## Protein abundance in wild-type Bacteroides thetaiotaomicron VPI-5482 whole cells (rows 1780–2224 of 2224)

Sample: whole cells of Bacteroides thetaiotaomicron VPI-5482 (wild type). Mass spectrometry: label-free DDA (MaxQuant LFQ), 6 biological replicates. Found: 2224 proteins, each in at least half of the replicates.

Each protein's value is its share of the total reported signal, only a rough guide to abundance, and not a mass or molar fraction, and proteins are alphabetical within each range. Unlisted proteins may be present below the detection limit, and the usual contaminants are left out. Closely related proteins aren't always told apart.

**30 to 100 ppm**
* BT_0154 – Putative periplasmic protease [Q8ABF6]
* BT_0600 – Nucleotide sugar epimerase [Q8AA65]
* BT_0676 – N-acetylglucosamine-6-phosphate deacetylase [Q8A9Y9]
* BT_0884 – Outer membrane efflux protein oprM [Q8A9D1]
* BT_1119 – SusC homolog [Q8A8P8]
* BT_1257 – Helicase-like protein [Q8A8B0]
* BT_1272 – FucR [G8JZS5]
* BT_1313 – L-Ala-D/L-Glu epimerase [Q8A861]
* BT_1353 – Glycoside transferase family 2 [Q8A821]
* BT_1773 – SusD homolog [Q8A6V3]
* BT_1831 – YkuD domain-containing protein [Q8A6P6]
* BT_2030 – Rpn family recombination-promoting nuclease/putative transposase [Q8A656]
* BT_2067 – Putative NADH:flavin oxidoreductase [Q8A619]
* BT_2094 – TonB-dependent receptor [Q8A5Z2]
* BT_2136 – Putative purple acid phosphatase [Q8A5V0]
* BT_2197 – Putative anti-sigma factor [Q8A5P1]
* BT_2239 – Carboxyl-terminal protease [Q8A5K0]
* BT_2279 – Putative ribose phosphate pyrophosphokinase [Q8A5G0]
* BT_2574 – Two-component system sensor histidine kinase [Q8A4M5]
* BT_2578 – Beta-lactamase-like protein [Q8A4M1]
* BT_2838 – Putative lipoprotein releasing system transmembrane permease [Q8A3W6]
* BT_3302 – Two-component system sensor histidine kinase/response regulator, hybrid (One-component system) [Q8A2K3]
* BT_3331 – SusD homolog [Q8A2H4]
* BT_3352 – Haloacid dehalogenase-like hydrolase [Q8A2F3]
* BT_3363 – Lipopolysaccharide core biosynthesis protein LpsA [Q8A2E2]
* BT_3371 – Glycoside transferase family 2 [Q8A2D4]
* BT_3388 – Glycoside transferase family 2 [Q8A2B7]
* BT_3565 – Putative TonB-dependent receptor [Q8A1U3]
* BT_3741 – BACON domain-containing protein [Q8A1C5]
* BT_3977 – TonB-dependent receptor domain protein [Q8A0P4]
* BT_4096 – Lipolytic enzyme, G-D-S-L family [Q8A0C5]
* BT_4104 – DNA helicase [Q8A0B7]
* BT_4125 – Radical SAM core domain-containing protein [Q8A096]
* BT_4139 – Metallophosphoesterase [Q8A082]
* BT_4229 – Putative transcriptional regulator [Q89ZZ2]
* BT_4252 – Glycosyl hydrolase family 109 protein 2 [Q89ZW9]
* BT_4257 – Histidinol-phosphatase (HolPase) (EC 3.1.3.15) [Q89ZW4]
* BT_4342 – RNA-directed DNA polymerase (EC 2.7.7.49) [Q89ZN5]
* BT_4351 – DUF3810 domain-containing protein [Q89ZM6]
* BT_4539 – Cell filamentation protein Fic [Q89Z38]
* BT_4696 – GNAT family N-acetyltransferase [Q89YN5]
* BT_p548208 – Mobilization protein C [Q8ABZ0]
* ispH – 4-hydroxy-3-methylbut-2-enyl diphosphate reductase [Q8A625]
* mraZ – Transcriptional regulator MraZ [Q8A250]
* pncB – Nicotinate phosphoribosyltransferase (NAPRTase) (EC 6.3.4.21) [Q8A6H1]
* recG – ATP-dependent DNA helicase RecG (EC 3.6.4.12) [Q8A0U7]

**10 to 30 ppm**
* bioD – ATP-dependent dethiobiotin synthetase BioD (EC 6.3.3.3) (DTB synthetase) (DTBS) (Dethiobiotin synthase) [Q8A7S8]
* BT_0064 – DUF5003 domain-containing protein [Q8ABP6]
* BT_0134 – DUF3037 domain-containing protein [Q8ABH6]
* BT_0135 – HipA_2 domain-containing protein [Q8ABH5]
* BT_0159 – Rubrerythrin family protein [Q8ABF1]
* BT_0167 – DUF86 domain-containing protein [Q8ABE3]
* BT_0181 – Putative NADH dehydrogenase/NAD(P)H nitroreductase [Q8ABC9]
* BT_0183 – Glycoside hydrolase family 23 [Q8ABC7]
* BT_0197 – DUF2490 domain-containing protein [Q8ABB3]
* BT_0222 – Putative two-component system sensor kinase [Q8AB88]
* BT_0223 – Two-component system response regulator [Q8AB87]
* BT_0247 – ABC transporter permease [Q8AB64]
* BT_0267 – Two-component system sensor histidine kinase/response regulator, hybrid (One component system) [Q8AB44]
* BT_0303 – Putative patatin-like phospholipase [Q8AB09]
* BT_0355 – Na+/glucose cotransporter [Q8AAV7]
* BT_0368 – Alpha-L-arabinofuranosidase A [Q8AAU6]
* BT_0382 – Capsular polysaccharide biosynthesis protein Cps4K [Q8AAT2]
* BT_0419 – Putative pre-16S rRNA nuclease [Q8AAP5]
* BT_0426 – 4Fe-4S ferredoxin, iron-sulfur binding-like protein [Q8AAN8]
* BT_0434 – Pyridine nucleotide-disulphide oxidoreductase-like protein [Q8AAN0]
* BT_0445 – Endoglucanase E (EGE) [Q8AAL9]
* BT_0451 – SusD homolog [Q8AAL3]
* BT_0460 – Beta-hexosaminidase [Q8AAK4]
* BT_0464 – dTDP-4-dehydrorhamnose 3,5-epimerase (EC 5.1.3.13) (Thymidine diphospho-4-keto-rhamnose 3,5-epimerase) [Q8A836]
* BT_0500 – Uncharacterized transporter BT_0500 [Q8AAG5]
* BT_0519 – Protein with hemerythrin HHE cation binding region [Q8AAE6]
* BT_0531 – Anthranilate synthase component II [Q8AAD4]
* BT_0540 – Putative exopolyphosphatase [Q8AAC5]
* BT_0561 – Putative ABC transport system, lipoprotein [Q8AAA4]
* BT_0566 – Alanyl-tRNA synthetase [Q8AA99]
* BT_0588 – BexA, multidrug efflux pump [Q8AA77]
* BT_0609 – Glycoside transferase family 4 [Q8AA56]
* BT_0616 – Positive regulator of sigma(E) [Q8AA49]
* BT_0629 – Mn2+ and Fe2+ transport protein [Q8AA36]
* BT_0640 – Fe-S oxidoreductases family 2 [Q8AA25]
* BT_0654 – Two-component sensor histidine kinase [Q8AA11]
* BT_0675 – N-acetylglucosamine-6-phosphate deacetylase [Q8A9Z0]
* BT_0686 – Putative uracil permease (Uracil transporter) [Q8A9X9]
* BT_0688 – cAMP-binding domain (Catabolite gene activator) transcriptional regulator [Q8A9X7]
* BT_0725 – dTDP-4-dehydrorhamnose reductase (EC 1.1.1.133) [Q8A9U0]
* BT_0727 – Clostripain-related protein [Q8A9T8]
* BT_0739 – OMP_b-brl_2 domain-containing protein [Q8A9S6]
* BT_0749 – Putative two-component system sensor histidine kinase [Q8A9R6]
* BT_0757 – Beta-galactosidase [Q8A9Q8]
* BT_0764 – DUF5097 domain-containing protein [Q8A9Q1]
* BT_0768 – Putative para-aminobenzoate synthase component I [Q8A9P7]
* BT_0776 – DUF362 domain-containing protein [Q8A9N9]
* BT_0780 – Acetyltransferase [Q8A9N5]
* BT_0812 – Putative transcriptional regulator [Q8A9K3]
* BT_0814 – Omp85 domain-containing protein [Q8A9K1]
* BT_0824 – Transcriptional regulator (LacI family) [Q8A9J1]
* BT_0830 – Putative lipoprotein [Q8A9I5]
* BT_0834 – Putative permease [Q8A9I1]
* BT_0856 – Two-component system response regulator [Q8A9F9]
* BT_0921 – Translocation/assembly module TamB [Q8A996]
* BT_0946 – DUF3883 domain-containing protein [Q8A971]
* BT_0960 – Putative TonB-dependent outer membrane receptor [Q8A957]
* BT_0962 – Aldo/keto reductase [Q8A955]
* BT_0999 – Putative acetyltransferase [Q8A918]
* BT_1016 – Conserved protein with a conserved patatin-like phospholipase domain [Q8A901]
* BT_1023 – Putative pectate lyase [Q8A8Z4]
* BT_1035 – Coagulation factor 5/8 type, C-terminal [Q8A8Y2]
* BT_1048 – Putative secreted endoglycosidase [Q8A8W9]
* BT_1050 – Coagulation factor 5/8 type, C-terminal [Q8A8W7]
* BT_1051 – Beta-hexosaminidase [Q8A8W6]
* BT_1052 – Putative anti-sigma factor [Q8A8W5]
* BT_1053 – RNA polymerase ECF-type sigma factor [Q8A8W4]
* BT_1056 – TonB-like protein [Q8A8W1]
* BT_1070 – PAPS_reduct domain-containing protein [Q8A8U7]
* BT_1099 – Putative arginase [Q8A8R8]
* BT_1135 – N-acetyltransferase [Q8A8N2]
* BT_1150 – DNA polymerase III-like, beta chain [Q8A8L7]
* BT_1217 – Two-component system response regulator [Q8A8F0]
* BT_1229 – Uncharacterized transporter BT_1229 [Q8A8D8]
* BT_1233 – DUF3845 domain-containing protein [Q8A8D4]
* BT_1239 – Putative metal-dependent membrane protease [Q8A8C8]
* BT_1254 – Inner membrane protein [Q8A8B3]
* BT_1288 – Spermidine/putrescine ABC transporter [Q8A886]
* BT_1306 – Putative ABC transporter ATP-binding protein [Q8A868]
* BT_1315 – Ribonuclease BN [Q8A859]
* BT_1320 – Phosphate-specific transport system accessory protein PhoU [Q8A854]
* BT_1326 – TPR domain-containing protein [Q8A848]
* BT_1330 – HdeD family acid-resistance protein [Q8A844]
* BT_1347 – Glycoside transferase family 2 [Q8A827]
* BT_1369 – DUF4348 domain-containing protein [Q8A805]
* BT_1372 – DUF2721 domain-containing protein [Q8A802]
* BT_1376 – Putative ATP-binding protein involved in cell division [Q8A7Z8]
* BT_1382 – Putative protease [Q8A7Z2]
* BT_1410 – Putative metallo-beta-lactamase [Q8A7W4]
* BT_1443 – 8-amino-7-oxononanoate synthase [Q8A7T1]
* BT_1472 – Glycoside transferase family 2 [Q8A7Q2]
* BT_1474 – Ribosomal protein S6 modification protein-related protein [Q8A7Q0]
* BT_1478 – Histidinol-phosphatase (HolPase) (EC 3.1.3.15) [Q8A7P6]
* BT_1510 – Rpn family recombination-promoting nuclease/putative transposase [Q8A7L4]
* BT_1523 – Phosphatidylinositol phosphate synthase [Q8A7K1]
* BT_1544 – NAD(+) diphosphatase (EC 3.6.1.22) [Q8A7I0]
* BT_1558 – OMP_b-brl domain-containing protein [Q8A7G6]
* BT_1563 – Metal-dependent phosphohydrolase [Q8A7G1]
* BT_1568 – HTH_34 domain-containing protein [Q8A7F6]
* BT_1594 – Putative ferredoxin [Q8A7D0]
* BT_1602 – Putative Tn5 transposase [Q8A077]
* BT_1626 – Beta-galactosidase (EC 3.2.1.23) (Lactase) [Q8A799]
* BT_1628 – Mucin-desulfating sulfatase [Q8A797]
* BT_1636 – Arylsulfatase [Q8A789]
* BT_1668 – TonB_C domain-containing protein [Q8A757]
* BT_1684 – Acetyltransf_6 domain-containing protein [Q8A741]
* BT_1727 – Putative transmembrane sensor [Q8A6Z8]
* BT_1749 – Glycine betaine-binding protein [Q8A6X6]
* BT_1751 – Glycine betaine transport ATP-binding protein [Q8A6X4]
* BT_1769 – Putative alpha-1,2-mannosidase [Q8A6V7]
* BT_1792 – Putative cell surface protein [Q8A6T4]
* BT_1797 – Putative transcriptional regulator [Q8A6S9]
* BT_1807 – Conserved protein, with rhomboid family domain [Q8A6R9]
* BT_1814 – Bacterial surface antigen (D15) [Q8A6R2]
* BT_1819 – Winged helix-turn-helix domain-containing protein [Q8A6Q7]
* BT_1820 – Pyruvate dehydrogenase [Q8A6Q6]
* BT_1837 – Putative GTP-binding protein, putative GTPase [Q8A6P0]
* BT_1856 – DUF4784_N domain-containing protein [Q8A6M1]
* BT_1864 – Methyltransferase (Putative methyltransferase) [Q877R4]
* BT_1898 – DUF3137 domain-containing protein [Q8A6I6]
* BT_2000 – Putative transport protein [Q8A686]
* BT_2033 – SusD homolog [Q8A653]
* BT_2036 – Zeta_toxin domain-containing protein [Q8A650]
* BT_2044 – RNA polymerase sigma factor [Q8A642]
* BT_2046 – Putative cardiolipin synthetase [Q8A640]
* BT_2092 – Uncharacterized transporter BT_2092 [Q8A5Z4]
* BT_2096 – Putative transcriptional regulator [Q8A5Z0]
* BT_2104 – ROK family member transcriptional repressor [Q8A5Y2]
* BT_2135 – Putative lipoprotein [Q8A5V1]
* BT_2139 – DUF1016 family protein [Q8A5U9]
* BT_2148 – Glycoside transferase family 4 [Q8A5U0]
* BT_2151 – Glycoside transferase family 2 [Q8A5T7]
* BT_2171 – Putative anti-sigma factor [Q8A5R7]
* BT_2173 – SusD homolog [Q8A5R5]
* BT_2183 – Winged helix DNA-binding domain-containing protein [Q8A5Q5]
* BT_2202 – Putative outer membrane protein, probably involved in nutrient binding [Q8A5N6]
* BT_2204 – Putative transmembrane protein [Q8A5N4]
* BT_2205 – Protein with phospholipase A2, active site [Q8A5N3]
* BT_2210 – DUF86 domain-containing protein [Q8A5M8]
* BT_2213 – DUF4350 domain-containing protein [Q8A5M5]
* BT_2214 – DUF4129 domain-containing protein [Q8A5M4]
* BT_2246 – RyR domain-containing protein [Q8A5J3]
* BT_2271 – Haloacid dehalogenase-like hydrolase [Q8A5G8]
* BT_2380 – Putative oxidoreductase [Q8A562]
* BT_2385 – 23S rRNA (Adenine(2030)-N(6))-methyltransferase RlmJ [Q8A557]
* BT_2387 – O-acetylhomoserine (Thiol)-lyase [Q8A555]
* BT_2400 – DNA-3-methyladenine glycosylase I [Q8A544]
* BT_2417 – Putative permease [Q8A527]
* BT_2436 – Putative secreted tripeptidyl aminopeptidase [Q8A511]
* BT_2450 – DUF4382 domain-containing protein [Q8A4Z7]
* BT_2495 – ABC transporter, putative permease [Q8A4V2]
* BT_2507 – Methyltransf_25 domain-containing protein [Q8A4U0]
* BT_2511 – Putative transcription regulator [Q8A4T6]
* BT_2523 – alpha-L-rhamnosidase (EC 3.2.1.40) [Q8A4S4]
* BT_2540 – Two-component system sensor histidine kinase [Q8A4Q7]
* BT_2543 – FMN adenylyltransferase (EC 2.7.7.2) (FAD pyrophosphorylase) (FAD synthase)] [Q8A4Q4]
* BT_2559 – SusD homolog [Q8A4P0]
* BT_2560 – SusC homolog [Q8A4N9]
* BT_2561 – Putative anti-sigma factor [Q8A4N8]
* BT_2569 – RNA polymerase ECF-type sigma factor [Q8A4N0]
* BT_2631 – Glycoside hydrolase family 73 [Q8A4G8]
* BT_2683 – Putative periplasmic protein [Q8A4C0]
* BT_2697 – DNA mismatch repair protein mutS [Q8A4A6]
* BT_2698 – Transmembrane protein [Q8A4A5]
* BT_2761 – Class I SAM-dependent methyltransferase [Q8A442]
* BT_2777 – Dynamin_N domain-containing protein [Q8A427]
* BT_2801 – Inositol-1-monophosphatase (EC 3.1.3.25) [Q8A403]
* BT_2807 – Glycoside hydrolase, family 35 [Q8A3Z7]
* BT_2808 – Putative inosine-uridine preferring nucleoside hydrolase [Q8A3Z6]
* BT_2818 – SusC homolog [Q8A3Y6]
* BT_2819 – SusD homolog [Q8A3Y5]
* BT_2832 – Rhomboid family protein [Q8A3X2]
* BT_2840 – O-methyltransferase [Q8A3W4]
* BT_2851 – Alpha-galactosidase (EC 3.2.1.22) [Q8A3V3]
* BT_2910 – Transcriptional regulator [Q8A3P4]
* BT_2923 – Two-component system sensor histidine kinase/response regulator, hybrid (One-component system) [Q8A3N1]
* BT_2935 – Glycosyltransferase family 8 protein [Q8A3L9]
* BT_2936 – Glycoside transferase family 4 [Q8A3L8]
* BT_2938 – Glycoside transferase family 4 [Q8A3L6]
* BT_2959 – Glycosyl hydrolase family 43 protein [Q8A3J5]
* BT_2961 – Putative lipase [Q8A3J3]
* BT_2999 – DNA helicase (EC 3.6.4.12) [Q8A3F5]
* BT_3001 – ATP-dependent DNA helicase [Q8A3F3]
* BT_3009 – Beta-glucosidase (Gentiobiase) [Q8A3E5]
* BT_3018 – Putative mechano-sensitive ion channel [Q8A3D6]
* BT_3021 – DUF2264 domain-containing protein [Q8A3D3]
* BT_3040 – Putative DNA-binding protein [Q8A3B4]
* BT_3046 – SusC homolog [Q8A3A8]
* BT_3066 – Peptidase M12B domain-containing protein [Q8A388]
* BT_3067 – Quinoprotein amine dehydrogenase [Q8A387]
* BT_3075 – NAD-dependent epimerase/dehydratase family protein [Q8A380]
* BT_3115 – Putative proline dehydrogenase/delta-1-pyrroline-5-carboxylate dehydraogenase [Q8A340]
* BT_3155 – Glycoside hydrolase family 95 [Q89YP9]
* BT_3163 – Alpha-glucosidase, putative [Q8A2Z2]
* BT_3188 – Secreted protein [Q8A2W7]
* BT_3189 – Exported protein [Q8A2W6]
* BT_3223 – OMP_b-brl domain-containing protein [Q8A2T2]
* BT_3242 – Substrate import-associated zinc metallohydrolase lipoprotein [Q8A2R3]
* BT_3243 – DUF4987 domain-containing protein [Q8A2R2]
* BT_3286 – Phospholipase/Carboxylesterase [Q8A2L9]
* BT_3289 – Dipeptidyl-peptidase (EC 3.4.14.-) [Q8A2L6]
* BT_3308 – Putative zinc protease ymxG [Q8A2J7]
* BT_3318 – Signal peptidase I (EC 3.4.21.89) [Q8A2I7]
* BT_3329 – DUF4988 domain-containing protein [Q8A2H6]
* BT_3367 – Glycoside transferase family 4 [Q8A2D8]
* BT_3373 – Spermidine n1-acetyltransferase [Q8A2D2]
* BT_3377 – Glycoside transferase family 14 [Q8A2C8]
* BT_3379 – Glycoside transferase family 2 [Q8A2C6]
* BT_3381 – DUF5722 domain-containing protein [Q8A2C4]
* BT_3382 – DUF5722 domain-containing protein [Q8A2C3]
* BT_3401 – Toll-Interleukin receptor [Q8A2A4]
* BT_3427 – DUF3109 family protein [Q8A279]
* BT_3453 – Penicillin-binding protein [Q8A253]
* BT_3467 – Putatuve glycosylhydrolase [Q8A239]
* BT_3469 – Probable secreted glycosyl hydrolase [Q8A237]
* BT_3508 – TonB-dependent receptor plug domain-containing protein [Q8A200]
* BT_3518 – Putative anti-sigma factor [Q8A1Z0]
* BT_3526 – Glutaminase [Q8A1Y2]
* BT_3548 – ATPase [Q8A1W0]
* BT_3554 – Adenylate cyclase-like protein [Q8A1V4]
* BT_3556 – Transcriptional regulator [Q8A1V2]
* BT_3563 – Putative endonuclease [Q8A1U5]
* BT_3576 – Putative ribokinase [Q8A1T2]
* BT_3581 – Putative dehydrogenase [Q8A1S8]
* BT_3586 – Putative dehydrogenase [Q8A1S3]
* BT_3602 – DUF5018 domain-containing protein [Q8A1Q7]
* BT_3603 – SusD homolog [Q8A1Q6]
* BT_3604 – SusC homolog [Q8A1Q5]
* BT_3607 – DUF5109 domain-containing protein [Q8A1Q2]
* BT_3609 – Transcriptional regulator [Q8A1Q0]
* BT_3618 – ATPase [Q8A1P1]
* BT_3639 – ThiF family protein, putative dinucleotide-utilizing enzyme involved in molybdopterin and thiamine biosynthesis [Q8A1M2]
* BT_3645 – Two-component system sensor histidine kinase [Q8A1L6]
* BT_3677 – DUF2264 domain-containing protein [Q8A1I4]
* BT_3685 – Beta-glucanase [Q8A1H6]
* BT_3687 – Glycosyl hydrolase, family 88 [Q8A1H4]
* BT_3712 – Pseudouridine synthase (EC 5.4.99.-) [Q8A1F4]
* BT_3740 – Fib_succ_major domain-containing protein [Q8A1C6]
* BT_3750 – SusC homolog [Q8A1B6]
* BT_3751 – SusC homolog [Q8A1B5]
* BT_3768 – Transcriptional regulator [Q8A198]
* BT_3803 – Putative zinc protease [Q8A164]
* BT_3838 – Putative ABC transporter [Q8A133]
* BT_3853 – DNA-binding transcriptional activator of the SARP family [Q8A118]
* BT_3857 – Flavodoxin-like protein [Q8A114]
* BT_3890 – Exodeoxyribonuclease 7 large subunit (EC 3.1.11.6) [Q8A0Y1]
* BT_3903 – Transporter, putative [Q8A0W8]
* BT_3928 – DUF4350 domain-containing protein [Q8A0U3]
* BT_3978 – Cardiolipin synthase (CL synthase) (EC 2.7.8.-) [Q8A0P3]
* BT_3991 – Putative alpha-1,2-mannosidase [Q8A0N0]
* BT_3992 – Putative anti-sigma factor [Q8A0M9]
* BT_3997 – Transcriptional regulator [Q8A0M4]
* BT_4035 – HTH cro/C1-type domain-containing protein [Q8A0I6]
* BT_4036 – ADF-H domain-containing protein [Q8A0I5]
* BT_4038 – SusD homolog [Q8A0I3]
* BT_4050 – beta-galactosidase (EC 3.2.1.23) (Lactase) [Q8A0H1]
* BT_4057 – Two-component system sensor histidine kinase [Q8A0G4]
* BT_4094 – Glycosidase [Q8A0C7]
* BT_4114 – SusC homolog [Q8A0A7]
* BT_4189 – Gliding motility lipoprotein GldB [Q8A032]
* BT_4191 – Transmembrane protein [Q8A030]
* BT_4199 – Putative transcriptional regulator [Q8A022]
* BT_4208 – Phosphohydrolase [Q8A013]
* BT_4213 – TPM_phosphatase domain-containing protein [Q8A008]
* BT_4221 – Transmembrane protein [Q8A000]
* BT_4246 – SusD homolog [Q89ZX5]
* BT_4249 – Anti-sigma factor [Q89ZX2]
* BT_4256 – DUF721 domain-containing protein [Q89ZW5]
* BT_4298 – SusC homolog [Q89ZS8]
* BT_4319 – Putative transmembrane protein [Q89ZQ7]
* BT_4324 – Plug domain-containing protein [Q89ZQ2]
* BT_4325 – Putative efflux ABC transporter, permease protein [Q89ZQ1]
* BT_4326 – ABC transporter ATP-binding protein [Q89ZQ0]
* BT_4348 – Anti-sigma factor [Q89ZM9]
* BT_4359 – Alpha-N-acetylglucosaminidase [Q89ZL8]
* BT_4380 – PqqD family protein [Q89ZJ7]
* BT_4381 – Ubiquitin [Q89ZJ6]
* BT_4389 – Purine nucleoside phosphorylase BT_4389 [Q89ZI8]
* BT_4394 – Beta-hexosaminidase [Q89ZI3]
* BT_4402 – RNA polymerase ECF-type sigma factor [Q89ZH5]
* BT_4410 – Heparinase [Q89ZG7]
* BT_4472 – DUF5020 family protein [Q89ZA5]
* BT_4496 – Putative oxidoreductase [Q89Z81]
* BT_4500 – Fimbrillin family protein [Q89Z77]
* BT_4509 – HEPN domain-containing protein [Q89Z68]
* BT_4523 – Putative type I restriction enzyme EcoR124II protein [Q89Z54]
* BT_4526 – Metallophosphoesterase [Q89Z51]
* BT_4528 – Metallophosphoesterase [Q89Z49]
* BT_4532 – DUF5405 domain-containing protein [Q89Z45]
* BT_4585 – Putative Na+/H+ anitporter [Q89YZ5]
* BT_4593 – YbbR-like domain-containing protein [Q89YY7]
* BT_4596 – DUF4968 domain-containing protein [Q89YY4]
* BT_4599 – Putative transcriptional regulator [Q89YY1]
* BT_4607 – DUF1810 domain-containing protein [Q89YX3]
* BT_4629 – Transmembrane protein [Q89YV2]
* BT_4688 – Transporter [Q89YP3]
* BT_4689 – Pullulanase [Q89YP2]
* BT_4704 – O-succinylbenzoic acid--CoA ligase [Q89YM7]
* BT_4719 – NigD-like protein [Q89YL2]
* BT_4721 – OMP_b-brl_2 domain-containing protein [Q89YL0]
* BT_4745 – KAP NTPase domain-containing protein [Q89YI7]
* BT_p548205 – Putative replication protein B [Q8ABZ3]
* BT_p548206 – Mobilization protein A-like protein [Q8ABZ2]
* BT_p548224 – Winged helix-turn-helix domain-containing protein [Q8ABX4]
* corA – Magnesium transport protein CorA [Q89YQ2]
* deoC – Deoxyribose-phosphate aldolase [Q89ZF2]
* dnaA – Chromosomal replication initiator protein DnaA [Q8A5U5]
* glaB – Alpha-1,3-galactosidase B [Q89ZX0]
* hisB – Histidine biosynthesis bifunctional protein HisB [Q8ABA7]
* lpxK – Tetraacyldisaccharide 4'-kinase [Q8A6K1]
* miaA1 – tRNA dimethylallyltransferase 1 [Q8A018]
* mltG – Endolytic murein transglycosylase (EC 4.2.2.-) (Peptidoglycan polymerization terminase) [Q8AAN3]
* murQ – N-acetylmuramic acid 6-phosphate etherase [Q8ABH7]
* rbsK – Ribokinase (RK) (EC 2.7.1.15) [Q8A401]
* recO – DNA repair protein RecO [Q8A275]
* recR – Recombination protein RecR [Q8A8T6]
* rpmH – Large ribosomal subunit protein bL34 [Q8A1F6]
* susR – Regulatory protein SusR [Q8A1F9]
* tatC – Sec-independent protein translocase protein TatC [Q8A0B8]
* thiC – Phosphomethylpyrimidine synthase [Q8AA15]
* tilS – tRNA(Ile)-lysidine synthase [Q8A7D1]
* trpC – Indole-3-glycerol phosphate synthase [Q8AAD6]
* truA – tRNA pseudouridine synthase A [Q89ZY4]
* truB – tRNA pseudouridine synthase B [Q8A2U2]
* xerC – Tyrosine recombinase XerC [Q8A461]

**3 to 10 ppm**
* BT_0073 – Putative ABC transporter, ATP-binding protein [Q8ABN7]
* BT_0166 – Putative thiol-disulfide isomerase [Q8ABE4]
* BT_0168 – Nucleotidyltransferase family protein [Q8ABE2]
* BT_0254 – UPF0313 protein BT_0254 [Q8AB57]
* BT_0398 – Polysaccharide export outer membrane protein [Q8AAR6]
* BT_0560 – Outer membrane efflux protein [Q8AAA5]
* BT_0575 – DUF4293 family protein [Q8AA90]
* BT_0765 – Putative protease [Q8A9Q0]
* BT_0927 – Two-component system sensor histidine kinase [Q8A990]
* BT_0963 – Putative ferredoxin-type protein [Q8A954]
* BT_1116 – PPC domain-containing protein [Q8A8Q1]
* BT_1197 – RNA polymerase ECF-type sigma factor [Q8A8H0]
* BT_1324 – Phosphate-binding protein [Q8A850]
* BT_1389 – Cyclic nucleotide-binding domain-containing protein [Q8A7Y5]
* BT_1413 – Putative transcription regulator [Q8A7W1]
* BT_1414 – Alginate_exp domain-containing protein [Q8A7W0]
* BT_1501 – Major outer membrane protein OmpA [Q8A7M3]
* BT_1512 – Cell surface protein [Q8A7L2]
* BT_1531 – Two-component system sensor histidine kinase [Q8A7J3]
* BT_1587 – GCN5-related N-acetyltransferase [Q8A7D7]
* BT_1631 – SusC homolog [Q8A794]
* BT_1894 – TPR-repeat-containing protein [Q8A6J0]
* BT_1935 – HEAT repeat domain-containing protein [Q8A6E9]
* BT_2057 – HEPN_AbiU2 domain-containing protein [Q8A629]
* BT_2149 – 7,8-dihydroneopterin aldolase (EC 4.1.2.25) [Q8A5T9]
* BT_2201 – SusD homolog [Q8A5N7]
* BT_2238 – Putative biotin--(Acetyl-CoA carboxylase) synthetase [Q8A5K1]
* BT_2267 – Integrase protein [Q8A5H2]
* BT_2623 – Putative alpha-1,6-mannanase [Q8A4H6]
* BT_2658 – Fimbrillin_C domain-containing protein [Q8A4E1]
* BT_2751 – Neuramindase-like protein [Q8A452]
* BT_2773 – Forkhead-associated protein-like protein [Q8A431]
* BT_2806 – SusD homolog [Q8A3Z8]
* BT_2810 – Metallophosphoesterase [Q8A3Z4]
* BT_3000 – T5orf172 domain-containing protein [Q8A3F4]
* BT_3103 – SusC homolog [Q8A352]
* BT_3156 – SusC homolog [Q8A2Z9]
* BT_3244 – BACON domain-containing protein [Q8A2R1]
* BT_3259 – DUF3836 domain-containing protein [Q8A2P6]
* BT_3271 – SusC homolog [Q8A2N4]
* BT_3317 – WbqC-like protein family protein [Q8A2I8]
* BT_3328 – DUF4955 domain-containing protein [Q8A2H7]
* BT_3353 – Snf2 family helicase [Q8A2F2]
* BT_3372 – Glycoside transferase family 2 [Q8A2D3]
* BT_3391 – Ribonuclease H (EC 3.1.26.4) [Q8A2B4]
* BT_3446 – Cell division protein FtsQ [Q8A260]
* BT_3449 – Rod shape-determining protein rodA [Q8A257]
* BT_3517 – RNA polymerase ECF-type sigma factor [Q8A1Z1]
* BT_3536 – DUF2059 domain-containing protein [Q8A1X2]
* BT_3577 – Putative protease [Q8A1T1]
* BT_3673 – TonB [Q8A1I8]
* BT_3816 – Penicillin-binding protein 2 (PBP-2) [Q8A151]
* BT_3891 – Exonuclease VII, small subunit [Q8A0Y0]
* BT_3909 – VWA domain-containing protein [Q8A0W2]
* BT_3980 – DUF3822 family protein [Q8A0P1]
* BT_4006 – Phosphatidate cytidylyltransferase (EC 2.7.7.41) [Q8A0L5]
* BT_4040 – Putative galactose oxidase [Q8A0I1]
* BT_4054 – Putative transcriptional regulator [Q8A0G7]
* BT_4081 – SusC homolog [Q8A0E0]
* BT_4111 – Two-component system sensor histidine kinase/response regulator, hybrid (One-component system) [Q8A0B0]
* BT_4202 – Lipocalin-like domain-containing protein [Q8A019]
* BT_4315 – HPr(Ser) phosphatase [Q89ZR1]
* BT_4501 – Ribosomal large subunit pseudouridine synthase A [Q89Z76]
* BT_4733 – HTH cro/C1-type domain-containing protein [Q89YJ8]
* BT_4754 – Cytosine-specific methyltransferase (EC 2.1.1.37) [Q89YH8]
* BT_p548202 – ASCH domain-containing protein [Q8ABZ6]
* BT_p548234 – DNA resolvase [Q8ABW4]
* glaA – Alpha-1,3-galactosidase A [Q8A2Z5]
* susG – Alpha-amylase SusG [Q8A1G3]

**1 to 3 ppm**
* BT_0461 – Beta-galactosidase [Q8AAK3]
* BT_3024 – SusC homolog [Q8A3D0]
* BT_3346 – Putative outer membrane protein, probably involved in nutrient binding [Q8A2F9]
* BT_4268 – SusD homolog [Q89ZS9]
* BT_4295 – Putative chitobiase [Q89ZT1]